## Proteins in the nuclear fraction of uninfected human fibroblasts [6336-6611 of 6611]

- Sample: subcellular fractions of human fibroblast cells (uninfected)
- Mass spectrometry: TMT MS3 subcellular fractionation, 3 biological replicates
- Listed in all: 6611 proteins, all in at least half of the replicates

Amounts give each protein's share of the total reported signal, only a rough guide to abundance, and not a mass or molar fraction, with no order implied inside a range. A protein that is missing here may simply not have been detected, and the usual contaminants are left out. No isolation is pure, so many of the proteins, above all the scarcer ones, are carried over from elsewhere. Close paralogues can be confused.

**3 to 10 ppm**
- ABHD17B [Q5VST6]: known location: cell membrane and recycling endosome membrane
- ADAMTS4 [O75173]: known location: secreted and extracellular space
- ADAT3 [Q96EY9]
- AGAP1 [Q9UPQ3]: known location: cytoplasm
- AMD1 [P17707]
- ANAPC13 [Q9BS18]: known location: nucleus
- ANKRD13D [Q6ZTN6]: known location: cell membrane and late endosome
- ANKS3 [Q6ZW76]: known location: cell projection and cilium
- ANXA3 [P12429]
- APOBEC3F [Q8IUX4]: known location: cytoplasm and p-body
- APOBEC3G [Q9HC16]: known location: cytoplasm and nucleus
- ARHGEF10L [Q9HCE6]: known location: cytoplasm
- ARHGEF3 [Q9NR81]: known location: cytoplasm
- ARL2BP [Q9Y2Y0]: known location: cytoplasm and mitochondrion
- ARL8A [Q96BM9]: known location: late endosome membrane and lysosome
- ATG14 [Q6ZNE5]: known location: cytoplasm and endoplasmic reticulum
- ATG2A [Q2TAZ0]: known location: preautophagosomal structure membrane and lipid droplet
- B4GALT2 [O60909]: known location: Golgi
- B4GALT3 [O60512]: known location: Golgi
- BBC3 [Q9BXH1]: known location: mitochondrion
- BBS1 [Q8NFJ9]: known location: cell projection and cilium membrane
- BBS4 [Q96RK4]: known location: cytoplasm and cytoskeleton
- BBS7 [Q8IWZ6]: known location: cell projection and cilium membrane
- BLOC1S5 [Q8TDH9]
- BLTP2 [Q14667]: known location: cell membrane and endoplasmic reticulum
- BLTP3A [Q6BDS2]: known location: late endosome
- BTBD10 [Q9BSF8]: known location: nucleus and cytoplasm
- BTRC [Q9Y297]: known location: cytoplasm and nucleus
- C1S [P09871]: known location: secreted and cell surface
- C2CD3 [Q4AC94]: known location: cytoplasm and cytoskeleton
- C4orf46 [Q504U0]: known location: cytoplasm
- CAMKK1 [Q8N5S9]: known location: cytoplasm and nucleus
- CARNMT1 [Q8N4J0]: known location: cytoplasm and cytosol
- CASKIN1 [Q8WXD9]: known location: cytoplasm
- CCDC15 [Q0P6D6]: known location: cytoplasm and cytoskeleton
- CDAN1 [Q8IWY9]: known location: cytoplasm and nucleus
- CDC6 [Q99741]: known location: nucleus and cytoplasm
- CDIPT [O14735]: known location: endoplasmic reticulum and cell membrane
- CDKL5 [O76039]: known location: nucleus and cytoplasm
- CEP162 [Q5TB80]: known location: cytoplasm and cytoskeleton
- CEP164 [Q9UPV0]: known location: cytoplasm and cytoskeleton
- CFAP36 [Q96G28]: known location: nucleus and cytoplasm
- CHAC2 [Q8WUX2]: known location: cytoplasm and cytosol
- CHN1 [P15882]
- CIAO2A [Q9H5X1]: known location: cytoplasm
- CIAO3 [Q9H6Q4]
- CRADD [P78560]: known location: cytoplasm and nucleus
- CROCC2 [H7BZ55]
- CYB5R4 [Q7L1T6]: known location: endoplasmic reticulum
- DCAF5 [Q96JK2]
- DENND2A [Q9ULE3]: known location: cytoplasm and cytoskeleton
- DGKQ [P52824]: known location: cytoplasm and cytosol
- DISC1 [Q9NRI5]: known location: cytoplasm and cytoskeleton
- DMXL2 [Q8TDJ6]: known location: cytoplasmic vesicle and secretory vesicle
- DNAL1 [Q4LDG9]: known location: cytoplasm and cytoskeleton
- DPH1 [Q9BZG8]: known location: nucleus and cytoplasm
- DZIP1L [Q8IYY4]: known location: cytoplasm and cytoskeleton
- EEF1AKMT2 [Q5JPI9]: known location: cytoplasm and nucleus
- EFEMP1 [Q12805]: known location: secreted and extracellular space
- ELP5 [Q8TE02]: known location: nucleus and cytoplasm
- ENOSF1 [Q7L5Y1]: known location: mitochondrion
- ETNK1 [Q9HBU6]: known location: cytoplasm
- EVA1A [Q9H8M9]: known location: endoplasmic reticulum and lysosome
- F10 [P00742]: known location: secreted
- FADD [Q13158]: known location: cytoplasm
- FAM118A [Q9NWS6]: known location: membrane
- FAM98C [Q17RN3]
- FANCL [Q9NW38]: known location: cytoplasm and nucleus
- FBXO42 [Q6P3S6]
- FIRRM [Q9NSG2]: known location: chromosome and centromere
- FKBPL [Q9UIM3]
- FLCN [Q8NFG4]: known location: lysosome and cytoplasm
- FNIP1 [Q8TF40]: known location: lysosome and cytoplasm
- GAB1 [Q13480]
- GAB2 [Q9UQC2]: known location: cytoplasm and cell membrane
- GAN [Q9H2C0]: known location: cytoplasm and cytoskeleton
- GAS7 [O60861]: known location: cytoplasm
- GBP4 [Q96PP9]: known location: Golgi and cytoplasm
- GCH1 [P30793]: known location: cytoplasm and nucleus
- GID4 [Q8IVV7]
- GPN1 [Q9HCN4]: known location: cytoplasm and nucleus
- GRPEL2 [Q8TAA5]: known location: mitochondrion
- GTF2A1 [P52655]: known location: nucleus
- HACE1 [Q8IYU2]: known location: Golgi and cytoplasm
- HDAC4 [P56524]: known location: nucleus and cytoplasm
- HDDC3 [Q8N4P3]
- HGFAC [Q04756]: known location: secreted
- HSD3B7 [Q9H2F3]: known location: endoplasmic reticulum
- IDS [P22304]: known location: lysosome
- IFFO2 [Q5TF58]
- IGFN1 [Q86VF2]: known location: nucleus and cytoplasm
- IL18 [Q14116]: known location: cytoplasm and cytosol
- IP6K1 [Q92551]: known location: cytoplasm and nucleus
- IRAK1 [P51617]: known location: cytoplasm and nucleus
- IRF1 [P10914]: known location: nucleus and cytoplasm
- IRF3 [Q14653]: known location: cytoplasm and nucleus
- ISYNA1 [Q9NPH2]: known location: cytoplasm
- ITGB1BP1 [O14713]: known location: nucleus and cytoplasm
- ITPKC [Q96DU7]: known location: nucleus and cytoplasm
- JADE2 [Q9NQC1]
- KALRN [O60229]: known location: cytoplasm and cytoskeleton
- KCTD17 [Q8N5Z5]: known location: cytoplasm
- KLHL20 [Q9Y2M5]: known location: cytoplasm and perinuclear region
- KLHL36 [Q8N4N3]
- KLHL42 [Q9P2K6]: known location: cytoplasm and cytoskeleton
- KPTN [Q9Y664]: known location: lysosome and cell projection
- LAPTM4A [Q15012]: known location: endomembrane system
- LRRC20 [Q8TCA0]
- LTBP3 [Q9NS15]: known location: secreted and extracellular space
- LYSMD2 [Q8IV50]
- MANEA [Q5SRI9]: known location: Golgi
- MAP2K7 [O14733]: known location: nucleus and cytoplasm
- MAP4K2 [Q12851]: known location: cytoplasm and basolateral cell membrane
- MAPKAPK3 [Q16644]: known location: nucleus and cytoplasm
- MAST3 [O60307]: known location: cytoplasm
- MCRIP2 [Q9BUT9]: known location: cytoplasm and stress granule
- MDK [P21741]: known location: secreted
- MEX3D [Q86XN8]: known location: cytoplasm and nucleus
- MFSD4B [Q5TF39]: known location: apical cell membrane
- MFSD6 [Q6ZSS7]: known location: membrane
- MGAT4B [Q9UQ53]: known location: Golgi
- MOB2 [Q70IA6]: known location: nucleus and cytoplasm
- MTF1 [Q14872]: known location: nucleus and cytoplasm
- MTMR3 [Q13615]: known location: cytoplasm and cytosol
- MYNN [Q9NPC7]: known location: nucleus
- N4BP2 [Q86UW6]: known location: cytoplasm
- NEK3 [P51956]: known location: cytoplasm and cell projection
- NFATC1 [O95644]: known location: cytoplasm and nucleus
- NFATC3 [Q12968]: known location: cytoplasm and nucleus
- NME6 [O75414]
- NMRAL1 [Q9HBL8]: known location: cytoplasm and perinuclear region
- NOL4L [Q96MY1]
- NOMO1 [Q15155]: known location: endoplasmic reticulum
- NRGN [Q92686]
- NUDT11 [Q96G61]: known location: cytoplasm
- NUDT4 [Q9NZJ9]: known location: cytoplasm
- NYNRIN [Q9P2P1]: known location: membrane
- OAS2 [P29728]: known location: cytoplasm and perinuclear region
- OIP5 [O43482]: known location: nucleus and chromosome
- OTOGL [Q3ZCN5]: known location: secreted
- PABIR1 [Q96E09]: known location: nucleus and cytoplasm
- PACC1 [Q9H813]: known location: cell membrane
- PAIP2 [Q9BPZ3]: known location: cytoplasm
- PAN2 [Q504Q3]: known location: cytoplasm and p-body
- PCDHGA4 [Q9Y5G9]: known location: cell membrane
- PDE8A [O60658]
- PLEKHA1 [Q9HB21]: known location: cytoplasm and cell membrane
- PLXNA2 [O75051]: known location: cell membrane
- POLH [Q9Y253]: known location: nucleus
- PPFIBP2 [Q8ND30]
- PPM1D [O15297]: known location: nucleus and cytoplasm
- PPP2CA [P67775]: known location: cytoplasm and nucleus
- PPP3R2 [Q96LZ3]: known location: mitochondrion
- PRG4 [Q92954]: known location: secreted
- PRR5 [P85299]
- PRRT3 [Q5FWE3]: known location: membrane
- PRUNE1 [Q86TP1]: known location: cytoplasm and nucleus
- PSMB9 [P28065]: known location: cytoplasm and nucleus
- PTER [Q96BW5]: known location: cytoplasm and cytosol
- PTPN21 [Q16825]: known location: cytoplasm and cytoskeleton
- R3HDM4 [Q96D70]: known location: nucleus
- RABL2A [Q9UBK7]
- RAD51B [O15315]: known location: nucleus
- RANGRF [Q9HD47]: known location: nucleus and cytoplasm
- RASGRF2 [O14827]: known location: cytoplasm and cell membrane
- REL [Q04864]: known location: nucleus
- RETREG2 [Q8NC44]: known location: endoplasmic reticulum
- RETREG3 [Q86VR2]: known location: endoplasmic reticulum
- RIC1 [Q4ADV7]: known location: cytoplasm and cytosol
- RIN3 [Q8TB24]: known location: cytoplasm and cytoplasmic vesicle
- RIPOR2 [Q9Y4F9]: known location: cytoplasm and cytoskeleton
- RNF146 [Q9NTX7]: known location: cytoplasm and cytosol
- RNF181 [Q9P0P0]
- RNF185 [Q96GF1]: known location: mitochondrion and endoplasmic reticulum
- RNF41 [Q9H4P4]
- RNF7 [Q9UBF6]: known location: cytoplasm and nucleus
- RPAIN [Q86UA6]: known location: cytoplasm and nucleus
- RRM2B [Q7LG56]: known location: cytoplasm and nucleus
- RWDD2B [P57060]
- S1PR3 [Q99500]: known location: cell membrane
- SEPHS2 [Q99611]
- SEPSECS [Q9HD40]: known location: cytoplasm
- SERGEF [Q9UGK8]: known location: cytoplasm and nucleus
- SERPINB9 [P50453]: known location: cytoplasm
- SH3RF3 [Q8TEJ3]
- SIPA1L2 [Q9P2F8]
- SIX5 [Q8N196]: known location: cytoplasm and nucleus
- SLC10A7 [Q0GE19]: known location: cell membrane and endoplasmic reticulum
- SLC25A17 [O43808]: known location: cytoplasm and peroxisome
- SLC25A25 [Q6KCM7]: known location: mitochondrion
- SLC26A11 [Q86WA9]: known location: cell membrane and lysosome
- SLC2A6 [Q9UGQ3]: known location: lysosome
- SLFN14 [P0C7P3]: known location: nucleus
- SMPDL3A [Q92484]: known location: secreted
- SNX21 [Q969T3]: known location: cytoplasmic vesicle membrane and early endosome membrane
- SOCS2 [O14508]: known location: cytoplasm
- SPATA2 [Q9UM82]: known location: cytoplasm and nucleus
- SRPX [P78539]: known location: cell surface
- STARD9 [Q9P2P6]: known location: cytoplasm and cytoskeleton
- STIL [Q15468]: known location: cytoplasm and cytosol
- SYNGAP1 [Q96PV0]
- SYNGR1 [O43759]: known location: cytoplasmic vesicle and secretory vesicle
- SYPL2 [Q5VXT5]: known location: membrane
- SZT2 [Q5T011]: known location: lysosome and peroxisome
- TARS3 [A2RTX5]: known location: cytoplasm and nucleus
- TBC1D12 [O60347]: known location: endosome
- TBC1D8 [O95759]
- TFR2 [Q9UP52]: known location: cell membrane and cytoplasm
- THBS3 [P49746]
- THTPA [Q9BU02]: known location: cytoplasm
- TMEM161A [Q9NX61]: known location: membrane
- TMEM50A [O95807]: known location: membrane
- TMEM63A [O94886]: known location: lysosome and early endosome membrane
- TMPPE [Q6ZT21]: known location: membrane
- TNFAIP8 [O95379]: known location: cytoplasm
- TNFRSF19 [Q9NS68]: known location: membrane
- TPD52 [P55327]
- TPPP [O94811]: known location: Golgi and cytoplasm
- TRAPPC1 [Q9Y5R8]: known location: Golgi and endoplasmic reticulum
- TRIM14 [Q14142]: known location: mitochondrion and cytoplasmic vesicle
- TSPAN3 [O60637]: known location: membrane
- TSPAN6 [O43657]: known location: membrane
- TTC39B [Q5VTQ0]
- TUBE1 [Q9UJT0]: known location: cytoplasm and cytoskeleton
- TVP23C [Q96ET8]: known location: membrane
- TXNRD3 [Q86VQ6]: known location: cytoplasm and nucleus
- TYW3 [Q6IPR3]
- UBE2D1 [P51668]: known location: cytoplasm
- ULK1 [O75385]: known location: cytoplasm and cytosol
- UNKL [Q9H9P5]: known location: cytoplasm and nucleus
- USP37 [Q86T82]: known location: nucleus and chromosome
- USP38 [Q8NB14]: known location: cytoplasm and nucleus
- USP40 [Q9NVE5]
- VCAN [P13611]: known location: secreted and extracellular space
- VSIR [Q9H7M9]: known location: cell membrane
- WTIP [A6NIX2]: known location: cell junction and adherens junction
- YAF2 [Q8IY57]: known location: nucleus
- ZBED1 [O96006]: known location: nucleus and pml body
- ZBTB47 [Q9UFB7]: known location: nucleus
- ZFAND2B [Q8WV99]: known location: endoplasmic reticulum
- ZFP36 [P26651]: known location: nucleus and cytoplasm
- ZFTA [C9JLR9]
- ZMAT5 [Q9UDW3]: known location: nucleus
- ZNF33A [Q06730]: known location: nucleus
- ZNF428 [Q96B54]
- ZNRF2 [Q8NHG8]: known location: endosome membrane and lysosome

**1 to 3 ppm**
- ARHGAP32 [A7KAX9]: known location: postsynaptic density and cell projection
- CDKN3 [Q16667]: known location: cytoplasm and perinuclear region
- CHSY3 [Q70JA7]: known location: Golgi
- DNAJC24 [Q6P3W2]: known location: cytoplasm and cytoskeleton
- EEIG1 [Q5T9C2]: known location: nucleus and cytoplasm
- FBXW5 [Q969U6]: known location: cytoplasm
- GZF1 [Q9H116]: known location: cytoplasm and nucleus
- HECW1 [Q76N89]: known location: cytoplasm
- METTL2B [Q6P1Q9]: known location: cytoplasm
- NAAA [Q02083]: known location: lysosome and membrane
- NCAM2 [O15394]: known location: cell membrane
- NUAK2 [Q9H093]
- OAS1 [P00973]: known location: cytoplasm and mitochondrion
- OPLAH [O14841]: known location: cytoplasm and cytosol
- OTUD1 [Q5VV17]
- PPP1R3D [O95685]
- PSMG4 [Q5JS54]
- PTPN18 [Q99952]: known location: nucleus and cytoplasm
- QNG1 [Q5T6V5]
- RCAN3 [Q9UKA8]
- RGP1 [Q92546]: known location: cytoplasm and cytosol
- RNF19B [Q6ZMZ0]: known location: cytoplasmic granule membrane and endoplasmic reticulum
- SEMA5B [Q9P283]: known location: membrane
- SPIN4 [Q56A73]: known location: cytoplasm and nucleus
- TAB3 [Q8N5C8]
- TSEN15 [Q8WW01]: known location: nucleus and nucleolus
- UBE2E2 [Q96LR5]
- USP18 [Q9UMW8]: known location: cytoplasm and nucleus
- WASH6P [Q9NQA3]: known location: early endosome membrane and recycling endosome membrane
- ZCCHC2 [Q9C0B9]